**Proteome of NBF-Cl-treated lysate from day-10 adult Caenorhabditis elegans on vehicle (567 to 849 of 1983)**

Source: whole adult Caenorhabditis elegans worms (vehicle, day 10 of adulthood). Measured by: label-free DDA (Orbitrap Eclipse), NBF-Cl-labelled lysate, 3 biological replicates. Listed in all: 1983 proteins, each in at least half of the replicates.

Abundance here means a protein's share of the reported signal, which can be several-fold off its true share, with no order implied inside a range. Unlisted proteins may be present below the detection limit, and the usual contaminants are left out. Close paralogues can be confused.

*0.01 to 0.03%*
Gene,Protein name
aagr-3,Glucosidase II subunit alpha
abcf-3,ABC transporter domain-containing protein
acdh-3,"Short/branched chain specific acyl-CoA dehydrogenase, mitochondrial"
acly-1,Probable ATP-citrate synthase
acly-2,ATP-citrate synthase
acs-11,Fatty Acid CoA Synthetase family
act-2,Actin-2
adsl-1,Adenylosuccinate lyase
adss-1,Adenylosuccinate synthetase
ahsa-1,Activator of Hsp90 ATPase AHSA1-like N-terminal domain-containing protein
alx-1,Apoptosis-linked gene 2-interacting protein X 1
aman-1,Alpha-mannosidase
art-1,Probable very-long-chain enoyl-CoA reductase art-1
asg-2,"Probable ATP synthase subunit g 2, mitochondrial"
atn-1,"Alpha-actinin, sarcomeric"
B0205.8,TFG domain-containing protein
B0250.5,"Probable 3-hydroxyisobutyrate dehydrogenase, mitochondrial"
B0272.3,Probable 3-hydroxyacyl-CoA dehydrogenase B0272.3
bckd-1A,"2-oxoisovalerate dehydrogenase subunit alpha, mitochondrial"
C02B10.4,RRM domain-containing protein
C02D5.4,Glutathione S-transferase omega
C12D12.1,IgGFc_binding domain-containing protein
C14F11.4,AIP3 domain-containing protein
C16A3.5,NADH dehydrogenase [ubiquinone] 1 beta subcomplex subunit 9
C18B2.5,G domain-containing protein
C28H8.3,Uncharacterized helicase C28H8.3
C29F7.3,UMP-CMP kinase 1
C32D5.8,protein-disulfide reductase
C42C1.8,MFS domain-containing protein
cap-1,F-actin-capping protein subunit alpha
cap-2,F-actin-capping protein subunit beta
cars-1,"Cysteine--tRNA ligase, cytoplasmic"
ccar-1,SAP domain-containing ribonucleoprotein
cct-6,T-complex protein 1 subunit zeta
cct-7,T-complex protein 1 subunit eta
cdc-37,Probable Hsp90 co-chaperone cdc37
CELE_E02D9.1,K Homology domain-containing protein
CELE_F32A11.1,Mitochondrial import inner membrane translocase subunit Tim21
CELE_F40A3.6,Uncharacterized protein
CELE_F42A10.5,Protein CDV3 homolog
CELE_F44E5.1,"ATP synthase subunit e, mitochondrial"
CELE_F44E7.4,Insulin-degrading enzyme
CELE_F49E2.2,SH3 domain-containing protein
CELE_F49E2.5,Nucleolar protein 16
CELE_F56F11.4,AAA+ ATPase domain-containing protein
CELE_K07E3.4,formate--tetrahydrofolate ligase
CELE_K09E2.3,DUF1513 domain-containing protein
CELE_R12E2.13,MIR domain-containing protein
CELE_T21H3.1,Fungal lipase-type domain-containing protein
CELE_W07E11.1,glutamate synthase (NADH)
CELE_Y37E3.17,"Dimethylglycine dehydrogenase, mitochondrial"
CELE_Y50D4B.4,PAW domain-containing protein
CELE_Y55F3AM.13,FH2 domain-containing protein
CELE_Y55F3BR.6,SHSP domain-containing protein
CELE_Y71H2AM.11,Peptidase M20 dimerisation domain-containing protein
CELE_ZK1320.9,Acetyl-CoA hydrolase
CELE_ZK1321.4,PDZ domain-containing protein
CELE_ZK813.7,Neuropeptide-Like Protein
CELE_ZK829.7,Enoyl reductase (ER) domain-containing protein
cest-25,Carboxylesterase type B domain-containing protein
cest-4,Carboxylesterase type B domain-containing protein
cfim-2,RRM domain-containing protein
chc-1,Probable clathrin heavy chain 1
che-3,Cytoplasmic dynein 2 heavy chain 1
cisd-3.2,Iron-binding zinc finger CDGSH type domain-containing protein
clec-41,Cubilin
cnx-1,Calnexin
copa-1,Coatomer subunit alpha
copb-2,Probable coatomer subunit beta'
copd-1,Probable coatomer subunit delta
copg-1,Coatomer subunit gamma
cpi-2,Cystatin cpi-2
cpr-1,Gut-specific cysteine proteinase
cpr-4,Cathepsin B-like cysteine proteinase 4
cpz-1,Cathepsin Z-1
cri-3,Conserved regulator of innate immunity protein 3
ctf-4,WDHD1/CFT4 second beta-propeller domain-containing protein
ctsa-2,Carboxypeptidase
cyc-1,Cytochrome c domain-containing protein
cyc-2.1,Cytochrome c 2.1
cysl-2,Bifunctional L-3-cyanoalanine synthase/cysteine synthase
cysl-3,Cysteine synthase 3
dap-1,Mammalian cell Death Associated Protein related
dars-1,"Aspartate--tRNA ligase, cytoplasmic"
dbt-1,"Lipoamide acyltransferase component of branched-chain alpha-keto acid dehydrogenase complex, mitochondrial"
dhs-25,(3R)-3-hydroxyacyl-CoA dehydrogenase
dhs-6,Hydroxysteroid dehydrogenase-like protein 2
dig-1,Mesocentin
dkc-1,Putative H/ACA ribonucleoprotein complex subunit 4
dnc-2,Probable dynactin subunit 2
dnj-12,DNaJ domain (Prokaryotic heat shock protein)
dod-19,IgGFc_binding domain-containing protein
dut-1,dUTP diphosphatase
ech-4,"Delta(3),Delta(2)-enoyl-CoA isomerase"
eel-1,HECT-type E3 ubiquitin transferase
egl-45,Eukaryotic translation initiation factor 3 subunit A
eif-1,SUI1 domain-containing protein
eif-2A,Eukaryotic translation initiation factor 2A
eif-2beta,Eukaryotic translation initiation factor 2 subunit 2
eif-2gamma,protein-synthesizing GTPase
eif-3.B,Eukaryotic translation initiation factor 3 subunit B
eif-3.D,Eukaryotic translation initiation factor 3 subunit D
eif-3.j,Eukaryotic translation initiation factor 3 30 kDa subunit
eif-4a3,RNA helicase
ekl-1,Tudor domain-containing protein
elc-1,Elongin-C
ensa-1,mRNA stability protein
eps-8,SH3 domain-containing protein
erfa-1,Eukaryotic peptide chain release factor subunit 1
exc-15,NADP-dependent oxidoreductase domain-containing protein
F01G4.6,"Phosphate carrier protein, mitochondrial"
F13E6.1,Uncharacterized protein F13E6.1
far-1,Fatty-acid and retinol-binding protein 1
far-3,Fatty-acid and retinol-binding protein 1
fasn-1,Fatty acid synthase
fipr-21,FIP (Fungus-Induced Protein) Related
frm-1,Moesin/ezrin/radixin homolog 1
fut-3,"Alpha-(1,3)-fucosyltransferase fut-3"
gars-1,Glycine--tRNA ligase
gcp-2.1,Glutamate carboxypeptidase 2 homolog
gdi-1,Rab GDP dissociation inhibitor
gei-15,GEX Interacting protein
gldc-1,Glycine cleavage system P protein
glp-4,Valine--tRNA ligase
gls-1,Germline survival defective-1
got-1.2,"Aspartate aminotransferase, cytoplasmic"
got-2.1,Aspartate aminotransferase
gpb-1,Guanine nucleotide-binding protein subunit beta-1
gpdh-2,Glycerol-3-phosphate dehydrogenase [NAD(+)]
gpx-2,Glutathione peroxidase 2
gst-36,Probable glutathione S-transferase gst-36
gst-5,Probable glutathione S-transferase 5
guk-1,guanylate kinase
gyf-1,GYF domain-containing protein gyf-1
gyg-2,glycogenin glucosyltransferase
haly-1,Histidine ammonia-lyase
hars-1,Histidine--tRNA ligase
hcp-4,CENP-C-like protein HCP-4
hex-1,Beta-hexosaminidase A
hil-3,Histone H1.3
hil-4,Histone H1.4
him-4,Ig-like domain-containing protein
hint-1,Histidine triad nucleotide-binding protein 1
his-72,Histone H3.3 type 2
hmg-11,HMG
hmg-12,High mobility group protein hmg-12
hpd-1,4-hydroxyphenylpyruvate dioxygenase
hpo-6,CUB_2 domain-containing protein
iars-1,"Isoleucine--tRNA ligase, cytoplasmic"
idhb-1,"Probable isocitrate dehydrogenase [NAD] subunit beta, mitochondrial"
ifd-2,Intermediate filament protein ifd-2
ife-1,Eukaryotic translation initiation factor 4E-1
ife-2,Eukaryotic translation initiation factor 4E-2
ifet-1,Translational repressor ifet-1
ifg-1,MIF4G domain-containing protein
ima-2,Importin subunit alpha-2
immt-1,MICOS complex subunit MIC60-1
ivd-1,"Isovaleryl-CoA dehydrogenase, mitochondrial"
kcc-1,K+/Cl-Cotransporter
kin-19,Casein kinase I isoform alpha
lap-1,Leucine aminopeptidase 1
larp-1,La-related protein 1
lars-1,Leucine--tRNA ligase
ldp-1,Lipid droplet localized protein
lec-9,Galectin
let-418,Protein let-418
let-767,Very-long-chain 3-oxooacyl-coA reductase let-767
lim-8,PDZ domain-containing protein
lin-53,Probable histone-binding protein lin-53
lsm-3,U6 snRNA-associated Sm-like protein LSm3
maoc-1,MaoC-like domain-containing protein
maph-1.1,Microtubule-associated protein homolog maph-1.1
mars-1,"Methionine--tRNA ligase, cytoplasmic"
mca-2,Calcium-transporting ATPase
mccc-2,"Probable methylcrotonoyl-CoA carboxylase beta chain, mitochondrial"
mcm-2,DNA replication licensing factor MCM2
mcm-3,DNA replication licensing factor MCM3
mcm-4,DNA replication licensing factor mcm-4
mcm-5,DNA replication licensing factor mcm-5
mcm-7,DNA replication licensing factor MCM7
mec-7,Tubulin beta-1 chain
moma-1,MICOS complex subunit MIC27
mrpl-12,"Mitochondrial Ribosomal Protein, Large"
msa-1,Transmembrane protein
mtch-1,Mitochondrial carrier
ndua-12,Probable NADH dehydrogenase [ubiquinone] 1 alpha subcomplex subunit 12
ndua-2,NADH dehydrogenase [ubiquinone] 1 alpha subcomplex subunit 2
ndub-10,NADH dehydrogenase [ubiquinone] 1 beta subcomplex subunit 10
ndub-8,"NADH dehydrogenase [ubiquinone] 1 beta subcomplex subunit 8, mitochondrial"
nduf-7,"Probable NADH dehydrogenase [ubiquinone] iron-sulfur protein 7, mitochondrial"
nduv-2,"Probable NADH dehydrogenase [ubiquinone] flavoprotein 2, mitochondrial"
nep-17,Peptidase_M13_N domain-containing protein
nlp-40,Neuropeptide-like peptides nlp-40
nlt-1,Non-specific lipid-transfer protein-like 1
nova-1,K Homology domain-containing protein
npp-12,BIG2 domain-containing protein
npp-16,Nuclear pore complex protein npp-16
npp-21,TPR_MLP1_2 domain-containing protein
nspg-10,Secreted protein
osm-11,Notch ligand osm-11
ostb-1,Dolichyl-diphosphooligosaccharide--protein glycosyltransferase 48 kDa subunit
oxy-5,Uncharacterized protein
pam-1,Puromycin-sensitive aminopeptidase
pars-1,proline--tRNA ligase
pbs-4,Proteasome subunit beta type-2
pfn-3,Profilin-3
pgam-5,"Serine/threonine-protein phosphatase Pgam5, mitochondrial"
phb-2,Mitochondrial prohibitin complex protein 2
pod-1,Coronin-7
ppm-1.A,Protein phosphatase ppm-1.A
ppm-1.G,Protein phosphatase ppm-1.G
pptr-1,Serine/threonine-protein phosphatase 2A regulatory subunit pptr-1
ppw-1,Piwi domain-containing protein
prp-6,Pre-mRNA-processing factor 6
rab-11.1,Ras-related protein rab-11.1
rab-5,small monomeric GTPase
ran-4,Probable nuclear transport factor 2
rars-1,"Probable arginine--tRNA ligase, cytoplasmic"
rnr-1,Ribonucleoside-diphosphate reductase large subunit
rop-1,RNA-binding protein RO60
rpl-23,Large ribosomal subunit protein uL14
rpl-38,Large ribosomal subunit protein eL38
rpn-13,Proteasomal ubiquitin receptor ADRM1 homolog
rpn-2,26S proteasome non-ATPase regulatory subunit 1
rpn-6.1,Probable 26S proteasome regulatory subunit rpn-6.1
rps-26,Small ribosomal subunit protein eS26
rpt-1,26S proteasome regulatory subunit 7
rsp-3,"Probable splicing factor, arginine/serine-rich 3"
ruvb-1,RuvB-like 1
sams-4,Probable S-adenosylmethionine synthase 4
sax-7,Neuroglian
sdha-2,"Succinate dehydrogenase [ubiquinone] flavoprotein subunit, mitochondrial"
skr-1,Skp1-related protein
snb-1,Synaptobrevin-1
snr-2,Probable small nuclear ribonucleoprotein-associated protein B
snr-7,Probable small nuclear ribonucleoprotein G
snx-3,Sorting nexin-3
spr-2,Suppressor of presenilin-2
srap-1,Apple domain-containing protein
stha-3,Conserved secreted protein
stl-1,Stomatin-like protein stl-1
sucg-1,"Succinate--CoA ligase [GDP-forming] subunit beta, mitochondrial"
sup-26,RRM domain-containing protein
sup-46,RRM domain-containing protein
T22D1.3,Inosine-5'-monophosphate dehydrogenase
T25B9.9,"6-phosphogluconate dehydrogenase, decarboxylating"
tag-18,Uncharacterized protein
tald-1,Transaldolase
tep-1,TEP1-F
tfg-1,Protein tfg-1
tiar-1,RRM domain-containing protein
tli-1,CUE domain-containing protein
tln-1,FERM domain-containing protein
tmyb-1,TOM1-like protein 2
tni-3,Troponin I 3
tofu-6,Embryonic developmental protein tofu-6
tomm-22,Mitochondrial import receptor subunit TOM22 homolog
top-2,DNA topoisomerase 2 top-2
ttr-25,TransThyretin-Related family domain
ttr-30,TransThyretin-Related family domain
ttr-46,Transthyretin-like protein 46
ttr-5,Transthyretin-like protein 5
ttx-7,Inositol monophosphatase ttx-7
txl-1,Thioredoxin-like protein
uaf-1,Splicing factor U2AF 65 kDa subunit
uba-5,Ubiquitin-like modifier-activating enzyme 5
ubc-18,Ubiquitin-conjugating enzyme E2 ubc-18
ubh-4,Ubiquitin carboxyl-terminal hydrolase ubh-4
ubxn-2,UBX domain-containing protein 2
uev-1,Ubiquitin-conjugating enzyme E2 variant 1
ufd-3,Ubiquitin fusion degradation protein 3 homolog
unc-85,Probable histone chaperone asf-1
unc-95,LIM domain-containing protein unc-95
usp-14,Ubiquitin carboxyl-terminal hydrolase 14
vha-1,V-type proton ATPase 16 kDa proteolipid subunit c 1
vha-6,V-type proton ATPase 116 kDa subunit a 3
vpr-1,Major sperm protein
vps-13a,Vacuolar protein sorting-associated protein 13
vps-32.1,Charged multivesicular body protein 4b
wars-1,"Tryptophan--tRNA ligase, cytoplasmic"
Y54F10AM.8,Putative phospholipase B-like 3
Y92H12BR.3,Uncharacterized protein Y92H12BR.3
zig-11,Ig-like domain-containing protein